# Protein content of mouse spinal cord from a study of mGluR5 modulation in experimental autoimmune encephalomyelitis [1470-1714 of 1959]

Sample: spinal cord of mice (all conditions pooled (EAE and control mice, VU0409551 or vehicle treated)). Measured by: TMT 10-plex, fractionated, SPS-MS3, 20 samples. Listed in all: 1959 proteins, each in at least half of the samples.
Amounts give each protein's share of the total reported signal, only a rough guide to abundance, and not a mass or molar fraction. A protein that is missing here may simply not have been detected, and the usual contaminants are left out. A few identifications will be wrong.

1470. Timm9 Mitochondrial import inner membrane translocase subunit Tim9 | 28 ppm, found in 10 of 20
1471. Pik3r4 Phosphoinositide 3-kinase regulatory subunit 4 | 28 ppm
1472. Eftud2 116 kDa U5 small nuclear ribonucleoprotein component | 28 ppm, found in 10 of 20
1473. Lrrc47 Leucine-rich repeat-containing protein 47 | 28 ppm
1474. Sirpa Tyrosine-protein phosphatase non-receptor type substrate 1 | 28 ppm
1475. Acin1 Apoptotic chromatin condensation inducer in the nucleus | 28 ppm, found in 10 of 20
1476. Prpf19 Pre-mRNA-processing factor 19 | 28 ppm
1477. Haghl Hydroxyacylglutathione hydrolase-like protein | 28 ppm
1478. Lasp1 LIM and SH3 domain protein 1 | 27 ppm
1479. Phpt1 14 kDa phosphohistidine phosphatase | 27 ppm
1480. Agfg1 Arf-GAP domain and FG repeat-containing protein 1 | 27 ppm
1481. Anp32e Acidic leucine-rich nuclear phosphoprotein 32 family member E | 27 ppm, found in 10 of 20
1482. Traf3 TNF receptor-associated factor 3 | 27 ppm
1483. Smap1 Stromal membrane-associated protein 1 | 27 ppm
1484. Ppp1r9b Neurabin-2 | 27 ppm, found in 10 of 20
1485. Prpsap1 Phosphoribosyl pyrophosphate synthase-associated protein 1 | 27 ppm
1486. Gbe1 1,4-alpha-glucan-branching enzyme | 27 ppm
1487. Pycr3 Pyrroline-5-carboxylate reductase 3 | 27 ppm
1488. Cntn2 Contactin-2 | 27 ppm
1489. Usp9x Ubiquitin carboxyl-terminal hydrolase 9X | 27 ppm
1490. Pycr1/Pycr2 Pyrroline-5-carboxylate reductase 1, mitochondrial | 27 ppm
1491. Ubr4 E3 ubiquitin-protein ligase UBR4 | 27 ppm
1492. Pcyox1l Prenylcysteine oxidase 1-like | 27 ppm
1493. Tollip Toll-interacting protein | 27 ppm
1494. Prune1 Exopolyphosphatase PRUNE1 | 27 ppm
1495. Epm2aip1 EPM2A-interacting protein 1 | 27 ppm
1496. Lama2 Laminin subunit alpha-2 | 27 ppm
1497. Homer1 Homer protein homolog 1 | 26 ppm
1498. Mlc1 Membrane protein MLC1 | 26 ppm
1499. Nherf1 Na(+)/H(+) exchange regulatory cofactor NHE-RF1 | 26 ppm, found in 10 of 20
1500. Aacs Acetoacetyl-CoA synthetase | 26 ppm
1501. Strn Striatin | 26 ppm
1502. Mgll Monoglyceride lipase | 26 ppm, found in 10 of 20
1503. Adsl Adenylosuccinate lyase | 26 ppm
1504. Rpl29 Large ribosomal subunit protein eL29 | 26 ppm
1505. Copg1 Coatomer subunit gamma-1 | 26 ppm
1506. Hdhd5 Haloacid dehalogenase-like hydrolase domain-containing 5 | 26 ppm
1507. Isoc1 Isochorismatase domain-containing protein 1 | 26 ppm
1508. Ptbp2 Polypyrimidine tract-binding protein 2 | 26 ppm
1509. Cast Calpastatin | 26 ppm
1510. Rps6ka2 Ribosomal protein S6 kinase alpha-2 | 26 ppm
1511. Pcyox1 Prenylcysteine oxidase 1 | 26 ppm
1512. Ap3s1 AP-3 complex subunit sigma-1 | 26 ppm
1513. Ubap2l Ubiquitin-associated protein 2-like | 26 ppm
1514. Plpp3 Phospholipid phosphatase 3 | 26 ppm
1515. Hint3 Adenosine 5'-monophosphoramidase HINT3 | 26 ppm
1516. Cstf2 Cleavage stimulation factor subunit 2 | 26 ppm, found in 10 of 20
1517. Prkca Protein kinase C alpha type | 25 ppm, found in 10 of 20
1518. Cdh2 Cadherin-2 | 25 ppm
1519. Lamp2 Lysosome-associated membrane glycoprotein 2 | 25 ppm
1520. Bcap31 B-cell receptor-associated protein 31 | 25 ppm
1521. Pls1 Plastin-1 | 25 ppm, found in 10 of 20
1522. Gspt1/Gspt2 Eukaryotic peptide chain release factor GTP-binding subunit ERF3A | 25 ppm
1523. Sms Spermine synthase | 25 ppm
1524. Tsg101 Tumor susceptibility gene 101 protein | 25 ppm
1525. Pde1b Dual specificity calcium/calmodulin-dependent 3',5'-cyclic nucleotide phosphodiesterase 1B | 25 ppm
1526. Fxr1 RNA-binding protein FXR1 | 25 ppm, found in 10 of 20
1527. Cars1 Cysteine--tRNA ligase, cytoplasmic | 25 ppm
1528. Calb1 Calbindin | 25 ppm
1529. Slc2a3 Solute carrier family 2, facilitated glucose transporter member 3 | 25 ppm, found in 10 of 20
1530. Snx12 Sorting nexin-12 | 25 ppm, found in 10 of 20
1531. Sypl1 Synaptophysin-like protein 1 | 25 ppm
1532. Ppp5c Serine/threonine-protein phosphatase 5 | 25 ppm
1533. Gamt Guanidinoacetate N-methyltransferase | 25 ppm
1534. Cpne1 Copine-1 | 24 ppm
1535. Mtx2 Metaxin-2 | 24 ppm
1536. Mcam Cell surface glycoprotein MUC18 | 24 ppm
1537. Btf3 Transcription factor BTF3 | 24 ppm, found in 18 of 20
1538. Gga3/Gga2/Gga1 ADP-ribosylation factor-binding protein GGA3 | 24 ppm, found in 10 of 20
1539. Acsl3 Fatty acid CoA ligase Acsl3 | 24 ppm
1540. Rock2/Rock1 Rho-associated protein kinase 2 | 24 ppm
1541. Appl1 DCC-interacting protein 13-alpha | 24 ppm
1542. Gcn1 Stalled ribosome sensor GCN1 | 24 ppm
1543. Stxbp6 Syntaxin-binding protein 6 | 24 ppm
1544. Synm Synemin | 24 ppm, found in 10 of 20
1545. Vcpip1 Deubiquitinating protein VCPIP1 | 24 ppm
1546. Snrpd3 Small nuclear ribonucleoprotein Sm D3 | 24 ppm
1547. Rab8b Ras-related protein Rab-8B | 24 ppm
1548. Dock9 Dedicator of cytokinesis protein 9 | 24 ppm
1549. Gng3 Guanine nucleotide-binding protein G(I)/G(S)/G(O) subunit gamma-3 | 24 ppm
1550. Tagln2 Transgelin-2 | 24 ppm
1551. Pdxdc1 Pyridoxal-dependent decarboxylase domain-containing protein 1 | 24 ppm
1552. Capns1 Calpain small subunit 1 | 23 ppm
1553. Igtp Immunity-related GTPase family M protein 3 | 23 ppm
1554. Ctps2/Ctps1 CTP synthase 2 | 23 ppm
1555. Pld3 5'-3' exonuclease PLD3 | 23 ppm
1556. Sptb Spectrin beta chain, erythrocytic | 23 ppm, found in 10 of 20
1557. Pam Peptidyl-glycine alpha-amidating monooxygenase | 23 ppm
1558. Prmt5 Protein arginine N-methyltransferase 5 | 23 ppm
1559. Stx12 Syntaxin-12 | 23 ppm
1560. Top2b DNA topoisomerase 2-beta | 23 ppm
1561. Tars3 Threonine--tRNA ligase 2, cytoplasmic | 23 ppm
1562. Pdia6 Protein disulfide-isomerase A6 | 23 ppm
1563. Anxa3 Annexin A3 | 23 ppm
1564. Apoe Apolipoprotein E | 23 ppm
1565. Armc6 Armadillo repeat-containing protein 6 | 23 ppm
1566. Dip2b Disco-interacting protein 2 homolog B | 22 ppm
1567. Ndufv3 NADH dehydrogenase [ubiquinone] flavoprotein 3, mitochondrial | 22 ppm
1568. Cd2ap CD2-associated protein | 22 ppm, found in 10 of 20
1569. Mthfd1l Monofunctional C1-tetrahydrofolate synthase, mitochondrial | 22 ppm
1570. Iigp1 Interferon-inducible GTPase 1 | 22 ppm, found in 17 of 20
1571. Iars1 Isoleucine--tRNA ligase, cytoplasmic | 22 ppm
1572. Rangap1 Ran GTPase-activating protein 1 | 22 ppm
1573. Gria2 Glutamate receptor 2 | 22 ppm
1574. Atp6v1g2 V-type proton ATPase subunit G 2 | 22 ppm
1575. Dmtn Dematin | 22 ppm
1576. Capg Macrophage-capping protein | 22 ppm
1577. Dpp10 Inactive dipeptidyl peptidase 10 | 22 ppm
1578. Fn3k Fructosamine-3-kinase | 22 ppm
1579. Inpp5f Phosphatidylinositide phosphatase SAC2 | 22 ppm, found in 10 of 20
1580. Isca2 Iron-sulfur cluster assembly 2 homolog, mitochondrial | 22 ppm
1581. Ndufb3 NADH dehydrogenase [ubiquinone] 1 beta subcomplex subunit 3 | 21 ppm
1582. Cacna2d2 Voltage-dependent calcium channel subunit alpha-2/delta-2 | 21 ppm
1583. Lpcat4 Lysophospholipid acyltransferase LPCAT4 | 21 ppm
1584. Enoph1 Enolase-phosphatase E1 | 21 ppm, found in 10 of 20
1585. Ppp6c Serine/threonine-protein phosphatase 6 catalytic subunit | 21 ppm, found in 10 of 20
1586. H1-2 Histone H1.2 | 21 ppm, found in 10 of 20
1587. Arcn1 Coatomer subunit delta | 21 ppm
1588. Hspa2 Heat shock-related 70 kDa protein 2 | 21 ppm
1589. Mast1 Microtubule-associated serine/threonine-protein kinase 1 | 21 ppm, found in 10 of 20
1590. Coasy Bifunctional coenzyme A synthase | 21 ppm
1591. Jup Junction plakoglobin | 21 ppm
1592. Arl1 ADP-ribosylation factor-like protein 1 | 21 ppm, found in 10 of 20
1593. Pi4k2a Phosphatidylinositol 4-kinase type 2-alpha | 21 ppm, found in 10 of 20
1594. Nol3 Nucleolar protein 3 | 21 ppm
1595. Snx27 Sorting nexin-27 | 20 ppm, found in 10 of 20
1596. Rpl19 Large ribosomal subunit protein eL19 | 20 ppm
1597. Braf Serine/threonine-protein kinase B-raf | 20 ppm, found in 10 of 20
1598. Stat1 Signal transducer and activator of transcription 1 | 20 ppm
1599. Nrxn1 Neurexin-1 | 20 ppm
1600. Tpp1 Tripeptidyl-peptidase 1 | 20 ppm, found in 10 of 20
1601. Hsd17b12 Very-long-chain 3-oxoacyl-CoA reductase | 20 ppm
1602. Taco1 Translational activator of cytochrome c oxidase 1 | 20 ppm, found in 10 of 20
1603. Coq9 Ubiquinone biosynthesis protein COQ9, mitochondrial | 20 ppm
1604. Ccny Cyclin-Y | 20 ppm
1605. Clpp ATP-dependent Clp protease proteolytic subunit, mitochondrial | 20 ppm
1606. Ubxn6 UBX domain-containing protein 6 | 20 ppm
1607. Erc2 ERC protein 2 | 20 ppm
1608. Chp1 Calcineurin B homologous protein 1 | 20 ppm, found in 10 of 20
1609. Psma5 Proteasome subunit alpha type-5 | 20 ppm
1610. Pdpk1 3-phosphoinositide-dependent protein kinase 1 | 20 ppm, found in 10 of 20
1611. Mat2b Methionine adenosyltransferase 2 subunit beta | 20 ppm
1612. Urm1 Ubiquitin-related modifier 1 | 20 ppm
1613. Nt5c3a Cytosolic 5'-nucleotidase 3A | 19 ppm
1614. Snta1 Alpha-1-syntrophin | 19 ppm, found in 10 of 20
1615. Psma3 Proteasome subunit alpha type-3 | 19 ppm
1616. Fis1 Mitochondrial fission 1 protein | 19 ppm, found in 10 of 20
1617. Ecd Protein ecdysoneless homolog | 19 ppm, found in 10 of 20
1618. Psmd9 26S proteasome non-ATPase regulatory subunit 9 | 19 ppm
1619. Huwe1 E3 ubiquitin-protein ligase HUWE1 | 19 ppm
1620. Hsd17b8 (3R)-3-hydroxyacyl-CoA dehydrogenase | 19 ppm
1621. Vps45 Vacuolar protein sorting-associated protein 45 | 19 ppm
1622. Nbea Neurobeachin | 19 ppm
1623. Ncam2 Neural cell adhesion molecule 2 | 19 ppm
1624. Bcs1l Mitochondrial chaperone BCS1 | 19 ppm
1625. Pllp Plasmolipin | 18 ppm
1626. Tmem163 Transmembrane protein 163 | 18 ppm
1627. Cab39l Calcium-binding protein 39-like | 18 ppm
1628. Slc39a12 Zinc transporter ZIP12 | 18 ppm
1629. Nagk N-acetyl-D-glucosamine kinase | 18 ppm
1630. Surf4 Surfeit locus protein 4 | 18 ppm
1631. Madd MAP kinase-activating death domain protein | 18 ppm, found in 10 of 20
1632. Syt12 Synaptotagmin-12 | 18 ppm
1633. Tcp11l1 T-complex protein 11-like protein 1 | 18 ppm, found in 10 of 20
1634. Prkag1 5'-AMP-activated protein kinase subunit gamma-1 | 18 ppm, found in 10 of 20
1635. Abce1 ATP-binding cassette sub-family E member 1 | 18 ppm
1636. Baiap2 BAR/IMD domain-containing adapter protein 2 | 18 ppm
1637. Snx2 Sorting nexin-2 | 18 ppm
1638. Hmgn2 Non-histone chromosomal protein HMG-17 | 18 ppm
1639. Ufd1 Ubiquitin recognition factor in ER-associated degradation protein 1 | 17 ppm
1640. Myh6/Myh7 Myosin-6 | 17 ppm
1641. Pon2 Serum paraoxonase/arylesterase 2 | 17 ppm
1642. Lamtor5 Ragulator complex protein LAMTOR5 | 17 ppm
1643. Snu13 NHP2-like protein 1 | 17 ppm, found in 10 of 20
1644. Pdlim5 PDZ and LIM domain protein 5 | 17 ppm
1645. Dtna Dystrobrevin alpha | 17 ppm
1646. Slc39a10 Zinc transporter ZIP10 | 17 ppm
1647. Marcksl1 MARCKS-related protein | 17 ppm
1648. Capn1 Calpain-1 catalytic subunit | 17 ppm, found in 10 of 20
1649. Psme1 Proteasome activator complex subunit 1 | 17 ppm
1650. Scamp3 Secretory carrier-associated membrane protein 3 | 17 ppm
1651. Abhd6 Monoacylglycerol lipase ABHD6 | 17 ppm, found in 10 of 20
1652. Tmpo Lamina-associated polypeptide 2, isoforms beta/delta/epsilon/gamma | 17 ppm
1653. Blvrb Flavin reductase (NADPH) | 16 ppm
1654. Aldh18a1 Delta-1-pyrroline-5-carboxylate synthase | 16 ppm
1655. Ap1m1 AP-1 complex subunit mu-1 | 16 ppm, found in 10 of 20
1656. Prkra Interferon-inducible double-stranded RNA-dependent protein kinase activator A | 16 ppm, found in 10 of 20
1657. Efr3b Protein EFR3 homolog B | 16 ppm
1658. Atcay Caytaxin | 16 ppm
1659. Wdr13 WD repeat-containing protein 13 | 16 ppm
1660. Pef1 Peflin | 16 ppm, found in 10 of 20
1661. Wasl Actin nucleation-promoting factor WASL | 16 ppm
1662. Dlg4 Disks large homolog 4 | 16 ppm
1663. Col4a2 Collagen alpha-2(IV) chain | 15 ppm
1664. Nucb1 Nucleobindin-1 | 15 ppm, found in 10 of 20
1665. Plekhb1 Pleckstrin homology domain-containing family B member 1 | 15 ppm
1666. Itgav Integrin alpha-V | 15 ppm, found in 10 of 20
1667. Ptprd Receptor-type tyrosine-protein phosphatase delta | 15 ppm
1668. Aprt Adenine phosphoribosyltransferase | 15 ppm
1669. Agap3 Arf-GAP with GTPase, ANK repeat and PH domain-containing protein 3 | 15 ppm
1670. Timm8b Mitochondrial import inner membrane translocase subunit Tim8 B | 15 ppm, found in 10 of 20
1671. Rad23a UV excision repair protein RAD23 homolog A | 15 ppm, found in 10 of 20
1672. Ruvbl2 RuvB-like 2 | 15 ppm
1673. Cd81 CD81 antigen | 15 ppm
1674. Fam136a Protein FAM136A | 15 ppm
1675. Flna Filamin-A | 15 ppm, found in 10 of 20
1676. Eps15 Epidermal growth factor receptor substrate 15 | 15 ppm, found in 10 of 20
1677. Arhgap35 Rho GTPase-activating protein 35 | 15 ppm
1678. Ppp1r14a Protein phosphatase 1 regulatory subunit 14A | 15 ppm
1679. Syngap1 Ras/Rap GTPase-activating protein SynGAP | 15 ppm, found in 10 of 20
1680. Rgs6 Regulator of G-protein signaling 6 | 15 ppm
1681. Epn1 Epsin-1 | 15 ppm, found in 10 of 20
1682. C3 Complement C3 | 15 ppm
1683. Entpd2 Ectonucleoside triphosphate diphosphohydrolase 2 | 14 ppm
1684. Lzic Protein LZIC | 14 ppm
1685. Ctnna3 Catenin alpha-3 | 14 ppm, found in 10 of 20
1686. Ptges2 Prostaglandin E synthase 2 | 14 ppm
1687. Picalm Phosphatidylinositol-binding clathrin assembly protein | 14 ppm, found in 10 of 20
1688. Fga Fibrinogen alpha chain | 14 ppm, found in 10 of 20
1689. Cops3 COP9 signalosome complex subunit 3 | 14 ppm
1690. Cadm2 Cell adhesion molecule 2 | 14 ppm
1691. Slc7a10 Asc-type amino acid transporter 1 | 14 ppm, found in 10 of 20
1692. Rdh11 Retinol dehydrogenase 11 | 14 ppm, found in 10 of 20
1693. Tkfc Triokinase/FMN cyclase | 14 ppm
1694. Abcb1a/Abcb1b ATP-dependent translocase ABCB1 | 14 ppm
1695. Kank4 KN motif and ankyrin repeat domain-containing protein 4 | 14 ppm
1696. Ublcp1 Ubiquitin-like domain-containing CTD phosphatase 1 | 13 ppm, found in 10 of 20
1697. Acss2 Acetyl-coenzyme A synthetase, cytoplasmic | 13 ppm
1698. Tlr6 Toll-like receptor 6 | 13 ppm, found in 10 of 20
1699. Abcf1 ATP-binding cassette sub-family F member 1 | 13 ppm
1700. Npc1 NPC intracellular cholesterol transporter 1 | 13 ppm
1701. Ano10 Anoctamin-10 | 13 ppm
1702. Map2k2 Dual specificity mitogen-activated protein kinase kinase 2 | 13 ppm, found in 10 of 20
1703. Abcf3 ATP-binding cassette sub-family F member 3 | 13 ppm, found in 10 of 20
1704. Pigt GPI-anchor transamidase component PIGT | 13 ppm
1705. Hip1r Huntingtin-interacting protein 1-related protein | 13 ppm, found in 10 of 20
1706. Nlgn3 Neuroligin-3 | 13 ppm
1707. Git1 ARF GTPase-activating protein GIT1 | 13 ppm
1708. Ccdc92 Coiled-coil domain-containing protein 92 | 13 ppm
1709. Cers2 Ceramide synthase 2 | 13 ppm
1710. Rabl6 Rab-like protein 6 | 13 ppm
1711. Gnl1 Guanine nucleotide-binding protein-like 1 | 13 ppm
1712. Psmb2 Proteasome subunit beta type-2 | 13 ppm
1713. Clu Clusterin | 12 ppm
1714. Srsf7 Serine/arginine-rich splicing factor 7 | 12 ppm, found in 10 of 20